== Cer 18:1;O/23:0 ==

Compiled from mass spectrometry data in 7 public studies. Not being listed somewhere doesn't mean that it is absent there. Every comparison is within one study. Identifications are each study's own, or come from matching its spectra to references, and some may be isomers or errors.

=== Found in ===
• subcutaneous adipose tissue (Homo sapiens); 1 study
• visceral adipose tissue (Homo sapiens); 1 study
• bone (Homo sapiens); 1 study
• blood plasma (Homo sapiens); 1 study
• aortic valve (Homo sapiens); 1 study
• dorsolateral prefrontal cortex (Homo sapiens); 1 study
• HT-1080 cells (Homo sapiens); 1 study
• blood plasma (Mus musculus); 1 study

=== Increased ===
• fibrotic vs mildly diseased section [tricuspid aortic valve tissue from female patients with fibro-calcific aortic valve disease]: 6.8× (n=6)
• calcific vs mildly diseased section [tricuspid aortic valve tissue from female patients with fibro-calcific aortic valve disease]: 9.3× (n=6)
• calcific vs mildly diseased section [tricuspid aortic valve tissue from male patients with fibro-calcific aortic valve disease]: 2.9× (n=8)
• calcific vs mildly diseased section [bicuspid aortic valve tissue from female patients with fibro-calcific aortic valve disease]: 6.9× (n=4)
• calcific vs mildly diseased section [bicuspid aortic valve tissue from male patients with fibro-calcific aortic valve disease]: 5.8× (n=4)
• streptozotocin-induced diabetes (16 weeks) vs non-diabetic vehicle [blood plasma of adult male FVB/NJ mice]: 1.8× (n=6)